## Steroid hormone levels in male fetal rat liver under a control maternal diet

Livers were collected from male fetuses of Sprague-Dawley rat dams fed a control diet. They were analysed with a targeted LC-MS/MS panel of steroid hormones spanning pregnenolone, progestins, corticosteroids, androgens and estrogens. In rats the dominant glucocorticoid is corticosterone, with little cortisol.

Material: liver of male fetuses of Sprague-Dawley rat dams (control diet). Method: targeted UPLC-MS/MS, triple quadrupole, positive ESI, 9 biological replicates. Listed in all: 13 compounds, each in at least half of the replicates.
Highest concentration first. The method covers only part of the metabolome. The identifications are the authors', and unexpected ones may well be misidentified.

Corticosterone or 11-Deoxycorticosterone
Pregnenolone
Progesterone
Estrone
Dehydroepiandrosterone
Cortexolone | found in 8 of 9
Aldosterone | found in 7 of 9
Estradiol
11-Deoxycorticosterone
Testosterone
Cortisol | found in 7 of 9
17-Hydroxyprogesterone | found in 7 of 9
Cortisone | found in 6 of 9

Corticosterone, reported together with 11-deoxycorticosterone because the assay cannot separate them, and pregnenolone dominate the profile. Cortisol and cortisone are near the bottom, in keeping with rodent steroidogenesis. Estrogens in fetal liver most likely come largely from the mother.